== Portal vein versus cardiac plasma metabolites in high-fat-fed C57BL/6J mice ==

Male C57BL/6J mice were fed a 60%-fat diet for 12 weeks, fasted for 2 hours and anaesthetized. Blood was then taken from the portal vein and by cardiac puncture in the same animals. Portal blood carries what the gut absorbs or releases before the liver takes up or adds compounds. Comparing it with systemic blood therefore points to metabolites that the gut supplies or that the liver handles.

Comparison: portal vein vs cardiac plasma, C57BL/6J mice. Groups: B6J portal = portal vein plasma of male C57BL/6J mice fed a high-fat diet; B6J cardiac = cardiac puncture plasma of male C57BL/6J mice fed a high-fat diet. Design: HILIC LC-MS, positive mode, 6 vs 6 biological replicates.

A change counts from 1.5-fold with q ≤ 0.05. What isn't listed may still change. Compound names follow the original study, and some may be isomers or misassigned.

Of 138 compounds compared, 5 were higher and 10 lower in “B6J portal” than in “B6J cardiac”.

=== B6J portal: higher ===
- PC P-38:5 or PC O-38:6 | 3×, 6/6 agree
- Glutamic acid | 2.4×, 6/6 agree
- Choline | 1.6×, 6/6 agree
- Cyclohexylamine | 1.5×, 6/6 agree
- PE P-40:6 or PE O-40:7 | 1.5×, 6/6 agree

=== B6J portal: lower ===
- Cytosine | 3×, 6/6 agree
- Kynurenic acid | 2.5×, 6/6 agree
- Putrescine | 2.2×, 6/6 agree
- Thiamine | 2.2×, 6/6 agree
- 7-Methylguanine | 2.1×, 6/6 agree
- Glutamine | 1.9×, 6/6 agree
- 5-Methylcytidine | 1.8×, 6/6 agree
- Ala-Ala | 1.8×, 6/6 agree
- CAR DC3:0(2Me) | 1.7×, 6/6 agree
- Deoxycytidine | 1.6×, 6/6 agree

Glutamine is lower and glutamic acid higher in portal blood, consistent with the intestine consuming glutamine and releasing glutamate. Cytosine, kynurenic acid, putrescine and thiamine are lower in portal plasma, while the plasmalogen PC P-38:5 or PC O-38:6 is about threefold higher.